# VIP2 Protein PAF1 homolog in Arabidopsis thaliana [F4HQA1]

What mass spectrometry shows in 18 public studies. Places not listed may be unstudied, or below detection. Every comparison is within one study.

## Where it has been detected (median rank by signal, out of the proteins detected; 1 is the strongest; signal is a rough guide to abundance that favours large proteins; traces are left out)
- shoot; #1700 of 6100 (2 studies, 910 to 2400)
- seedling; #2000 of 5800 (3 studies, 2000 to 4200)
- mature pollen; #1700 of 3700 (1 study)
- root; #2900 of 7600 (3 studies, 2400 to 3200)
- cultured cells; #1800 of 2800 (1 study)
- whole plant; #4000 of 10000 (1 study)
- cell suspension culture; #3100 of 4800 (1 study)
- seed; #4500 of 7800 (1 study)

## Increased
- leaves of 28-day-old Arabidopsis thaliana plants | pNHP2 line vs wild type | quantified only in pNHP2 (n=3)

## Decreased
- Arabidopsis thaliana Col-0 plants | nitrogen starvation vs control with nitrogen | 1.7-fold (n=4)
- Arabidopsis thaliana plants | nitrogen starvation vs control with nitrogen, in atg5 knockout | 2.2-fold (n=4)

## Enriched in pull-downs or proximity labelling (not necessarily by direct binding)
- streptavidin pull-downs from 5-day-old Arabidopsis thaliana seedlings | nuclear TurboID-YFP-NLS vs wild type, both with 50 µM biotin for 3 h | 3.4-fold (n=3)
- streptavidin pull-downs from 10-day-old Arabidopsis thaliana seedlings | ACINUS-TurboID vs TurboID-YFP control | 4.1-fold (n=3)
- streptavidin pull-downs from 10-day-old Arabidopsis thaliana seedlings | PININ-TurboID vs TurboID-YFP control | 12-fold (n=3)
- streptavidin pull-downs from 10-day-old Arabidopsis thaliana seedlings | SR45-TurboID vs TurboID-YFP control | 4.8-fold (n=3)
- click-enriched newly synthesized proteins from Arabidopsis thaliana seedlings | AHA-labelled click enrichment vs no-AHA control | 2.6-fold (n=4)
- streptavidin pull-downs from biotin-treated Arabidopsis thaliana seedlings expressing TurboID fusions | RSB-TurboID pull-down vs YFP-TurboID control | 3.1-fold (n=3)
- GFP-trap pull-downs from nuclei of Arabidopsis thaliana shoot tissue | CHR4 pull-down vs YFP alone | 2.8-fold (n=3)